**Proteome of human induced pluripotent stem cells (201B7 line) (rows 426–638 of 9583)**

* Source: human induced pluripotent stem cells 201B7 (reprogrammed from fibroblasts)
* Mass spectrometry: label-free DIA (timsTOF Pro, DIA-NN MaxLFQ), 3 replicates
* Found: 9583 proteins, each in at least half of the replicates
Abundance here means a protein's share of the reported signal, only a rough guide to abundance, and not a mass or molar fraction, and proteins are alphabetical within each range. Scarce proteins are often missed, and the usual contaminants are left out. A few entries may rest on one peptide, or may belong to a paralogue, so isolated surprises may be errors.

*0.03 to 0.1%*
gene_name	protein_name
ABCE1	ATP-binding cassette sub-family E member 1
ABCF1	ATP-binding cassette sub-family F member 1
ACP1	Low molecular weight phosphotyrosine protein phosphatase
ACTR2	Actin-related protein 2
ACTR3	Actin-related protein 3
ADSS2	Adenylosuccinate synthetase isozyme 2
AK4	Adenylate kinase 4, mitochondrial
AKR1A1	Aldo-keto reductase family 1 member A1
ALPL	Alkaline phosphatase, tissue-nonspecific isozyme
ANP32E	Acidic leucine-rich nuclear phosphoprotein 32 family member E
ANXA7	Annexin A7
AP2A1	AP-2 complex subunit alpha-1
APOE	Apolipoprotein E
ARHGDIA	Rho GDP-dissociation inhibitor 1
ARID3B	AT-rich interactive domain-containing protein 3B
ARL3	ADP-ribosylation factor-like protein 3
ARPC1B	Actin-related protein 2/3 complex subunit 1B
ARPC2	Actin-related protein 2/3 complex subunit 2
ATP2A2	Sarcoplasmic/endoplasmic reticulum calcium ATPase 2
ATP5F1D	ATP synthase F(1) complex subunit delta, mitochondrial
ATP5ME	ATP synthase F(0) complex subunit e, mitochondrial
ATXN10	Ataxin-10
BLMH	Bleomycin hydrolase
BOLA2	BolA-like protein 2
BZW1	eIF5-mimic protein 2
CAPZB	F-actin-capping protein subunit beta
CBR1	Carbonyl reductase [NADPH] 1
CBS	Cystathionine beta-synthase
CCAR2	Cell cycle and apoptosis regulator protein 2
CDC37	Hsp90 co-chaperone Cdc37
CDH1	Cadherin-1
CHMP1B	Charged multivesicular body protein 1b
CHTOP	Chromatin target of PRMT1 protein
CLDN6	Claudin-6
CLTA	Clathrin light chain A
COPB1	Coatomer subunit beta
COPS3	COP9 signalosome complex subunit 3
COTL1	Coactosin-like protein
COX4I1	Cytochrome c oxidase subunit 4 isoform 1, mitochondrial
CRKL	Crk-like protein
CRYZ	Quinone oxidoreductase
CSDE1	Cold shock domain-containing protein E1
CTPS1	CTP synthase 1
CTPS2	CTP synthase 2
DDB1	DNA damage-binding protein 1
DDX17	Probable ATP-dependent RNA helicase DDX17
DDX18	ATP-dependent RNA helicase DDX18
DEK	Protein DEK
DNAJA1	DnaJ homolog subfamily A member 1
DPPA4	Developmental pluripotency-associated protein 4
DRG1	Developmentally-regulated GTP-binding protein 1
DSTN	Destrin
EDF1	Endothelial differentiation-related factor 1
EEF1B2	Elongation factor 1-beta
EEF1E1	Eukaryotic translation elongation factor 1 epsilon-1
EFCAB5	EF-hand calcium-binding domain-containing protein 5
EIF2S2	Eukaryotic translation initiation factor 2 subunit 2
EIF3E	Eukaryotic translation initiation factor 3 subunit E
EIF3I	Eukaryotic translation initiation factor 3 subunit I
EIF4B	Eukaryotic translation initiation factor 4B
EIF4G2	Eukaryotic translation initiation factor 4 gamma 2
EIF6	Eukaryotic translation initiation factor 6
ELOC	Elongin-C
EMG1	Ribosomal RNA small subunit methyltransferase NEP1
EPRS1	Bifunctional glutamate/proline--tRNA ligase
EWSR1	RNA-binding protein EWS
FARSB	Phenylalanine--tRNA ligase beta subunit
FDFT1	Squalene synthase
FGF2	Fibroblast growth factor 2
FKBP3	Peptidyl-prolyl cis-trans isomerase FKBP3
GNB1	Guanine nucleotide-binding protein G(I)/G(S)/G(T) subunit beta-1
GSTO1	Glutathione S-transferase omega-1
H1-4	Histone H1.4
HMGA2	High mobility group protein HMGI-C
HMGCS1	Hydroxymethylglutaryl-CoA synthase, cytoplasmic
HNRNPA3	Heterogeneous nuclear ribonucleoprotein A3
HNRNPUL2	Heterogeneous nuclear ribonucleoprotein U-like protein 2
HPRT1	Hypoxanthine-guanine phosphoribosyltransferase
HSD17B12	Very-long-chain 3-oxoacyl-CoA reductase
HSD17B4	Peroxisomal multifunctional enzyme type 2
HSPB1	Heat shock protein beta-1
IPO7	Importin-7
KARS1	Lysine--tRNA ligase
LARS1	Leucine--tRNA ligase, cytoplasmic
LASP1	LIM and SH3 domain protein 1
LGALS3BP	Galectin-3-binding protein
LMNB2	Lamin-B2
LRRC47	Leucine-rich repeat-containing protein 47
LRRC59	Leucine-rich repeat-containing protein 59
LSM8	U6 snRNA-associated Sm-like protein LSm8
MAPK1IP1L	MAPK-interacting and spindle-stabilizing protein-like
MCM4	DNA replication licensing factor MCM4
MGST1	Microsomal glutathione S-transferase 1
MSH6	DNA mismatch repair protein Msh6
MSN	Moesin
MSRB2	Methionine-R-sulfoxide reductase B2, mitochondrial
MTHFD1L	Monofunctional C1-tetrahydrofolate synthase, mitochondrial
MYL9	Myosin regulatory light polypeptide 9
NAA15	N-alpha-acetyltransferase 15, NatA auxiliary subunit
NAP1L4	Nucleosome assembly protein 1-like 4
NARS1	Asparagine--tRNA ligase, cytoplasmic
NDUFA4	Cytochrome c oxidase subunit NDUFA4
NDUFV2	NADH dehydrogenase [ubiquinone] flavoprotein 2, mitochondrial
NLN	Neurolysin, mitochondrial
NOP2	28S rRNA (cytosine(4447)-C(5))-methyltransferase
NOP56	Nucleolar protein 56
NOP58	Nucleolar protein 58
NPEPPS	Puromycin-sensitive aminopeptidase
NSDHL	Sterol-4-alpha-carboxylate 3-dehydrogenase, decarboxylating
NUP93	Nuclear pore complex protein Nup93
OAT	Ornithine aminotransferase, mitochondrial
OCIAD2	OCIA domain-containing protein 2
OGA	Protein O-GlcNAcase
OLA1	Obg-like ATPase 1
OTUB1	Ubiquitin thioesterase OTUB1
PDAP1	28 kDa heat- and acid-stable phosphoprotein
PDCD5	Programmed cell death protein 5
PLD3	5'-3' exonuclease PLD3
PLS3	Plastin-3
PNP	Purine nucleoside phosphorylase
PODXL	Podocalyxin
POLD1	DNA polymerase delta catalytic subunit
POU6F2	POU domain, class 6, transcription factor 2
PPAT	Amidophosphoribosyltransferase
PPP1CA	Serine/threonine-protein phosphatase PP1-alpha catalytic subunit
PPP1CB	Serine/threonine-protein phosphatase PP1-beta catalytic subunit
PPP2R1A	Serine/threonine-protein phosphatase 2A 65 kDa regulatory subunit A alpha isoform
PRKCSH	Glucosidase 2 subunit beta
PRPF8	Pre-mRNA-processing-splicing factor 8
PSAP	Prosaposin
PSMA2	Proteasome subunit alpha type-2
PSMA4	Proteasome subunit alpha type-4
PSMA5	Proteasome subunit alpha type-5
PSMA6	Proteasome subunit alpha type-6
PSMA7	Proteasome subunit alpha type-7
PSMB1	Proteasome subunit beta type-1
PSMB3	Proteasome subunit beta type-3
PSMB6	Proteasome subunit beta type-6
PSMB7	Proteasome subunit beta type-7
PSMC4	26S proteasome regulatory subunit 6B
PSMC6	26S proteasome regulatory subunit 10B
PSMD12	26S proteasome non-ATPase regulatory subunit 12
PSMD7	26S proteasome non-ATPase regulatory subunit 7
PSMD8	26S proteasome non-ATPase regulatory subunit 8
PSME1	Proteasome activator complex subunit 1
PSME3	Proteasome activator complex subunit 3
PSPC1	Paraspeckle component 1
QARS1	Glutamine--tRNA ligase
RAB10	Ras-related protein Rab-10
RAB15	Ras-related protein Rab-15
RAD23B	UV excision repair protein RAD23 homolog B
RALY	RNA-binding protein Raly
RBM14	RNA-binding protein 14
RCC1	Regulator of chromosome condensation
RPL29	Large ribosomal subunit protein eL29
RPL37A	Large ribosomal subunit protein eL43
RPL38	Large ribosomal subunit protein eL38
RPL9	Large ribosomal subunit protein uL6
RPN2	Dolichyl-diphosphooligosaccharide--protein glycosyltransferase subunit 2
RPS15	Small ribosomal subunit protein uS19
RPS27	Small ribosomal subunit protein eS27
RPS27L	Ribosomal protein eS27-like
RTCB	RNA-splicing ligase RtcB homolog
RUVBL2	RuvB-like 2
SAFB	Scaffold attachment factor B1
SARNP	SAP domain-containing ribonucleoprotein
SEC11A	Signal peptidase complex catalytic subunit SEC11A
SEPHS1	Selenide, water dikinase 1
SLC1A5	Neutral amino acid transporter B(0)
SLC25A13	Electrogenic aspartate/glutamate antiporter SLC25A13, mitochondrial
SLIRP	SRA stem-loop-interacting RNA-binding protein, mitochondrial
SMU1	WD40 repeat-containing protein SMU1
SNRNP200	U5 small nuclear ribonucleoprotein 200 kDa helicase
SNRNP70	U1 small nuclear ribonucleoprotein 70 kDa
SNRPA1	U2 small nuclear ribonucleoprotein A'
SNRPB	Small nuclear ribonucleoprotein-associated proteins B and B'
SNRPE	Small nuclear ribonucleoprotein E
SNRPF	Small nuclear ribonucleoprotein F
SNU13	NHP2-like protein 1
SRI	Sorcin
SRP68	Signal recognition particle subunit SRP68
SRRM2	Serine/arginine repetitive matrix protein 2
SRSF5	Serine/arginine-rich splicing factor 5
SSR4	Translocon-associated protein subunit delta
STK26	Serine/threonine-protein kinase 26
SUB1	Activated RNA polymerase II transcriptional coactivator p15
TAF1D	TATA box-binding protein-associated factor RNA polymerase I subunit D
THRAP3	Thyroid hormone receptor-associated protein 3
TIMM13	Mitochondrial import inner membrane translocase subunit Tim13
TJP1	Tight junction protein 1
TM9SF2	Transmembrane 9 superfamily member 2
TMPO	Lamina-associated polypeptide 2, isoforms beta/gamma
TMSB4X	Thymosin beta-4
TMX1	Thioredoxin-related transmembrane protein 1
TNPO1	Transportin-1
TOP1	DNA topoisomerase 1
TPM4	Tropomyosin alpha-4 chain
TRA2B	Transformer-2 protein homolog beta
TRMT112	Multifunctional methyltransferase subunit TRM112-like protein
TTLL12	Tubulin--tyrosine ligase-like protein 12
TXNL1	Thioredoxin-like protein 1
UBA2	SUMO-activating enzyme subunit 2
UBE2G1	Ubiquitin-conjugating enzyme E2 G1
UFM1	Ubiquitin-fold modifier 1
UMPS	Uridine 5'-monophosphate synthase
UQCRFS1	Cytochrome b-c1 complex subunit Rieske, mitochondrial
VARS1	Valine--tRNA ligase
VAT1	Synaptic vesicle membrane protein VAT-1 homolog
VDAC1	Non-selective voltage-gated ion channel VDAC1
VDAC3	Non-selective voltage-gated ion channel VDAC3
VPS29	Vacuolar protein sorting-associated protein 29
XPO1	Exportin-1
YBX3	Y-box-binding protein 3